## CAMK2G (calcium/calmodulin-dependent protein kinase) in Bos taurus [A0A3Q1NKC2]

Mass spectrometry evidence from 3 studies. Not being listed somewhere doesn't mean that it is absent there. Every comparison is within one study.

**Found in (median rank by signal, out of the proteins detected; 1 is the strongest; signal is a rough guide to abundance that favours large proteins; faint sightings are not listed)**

cerebral cortex; no. 410 of 1200 (1 study)
arcuate nucleus; no. 2100 of 4300 (1 study)

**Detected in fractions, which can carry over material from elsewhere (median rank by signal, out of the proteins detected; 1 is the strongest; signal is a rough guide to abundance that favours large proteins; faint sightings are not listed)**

rod outer segments, membranes; no. 700 of 2900 (1 study)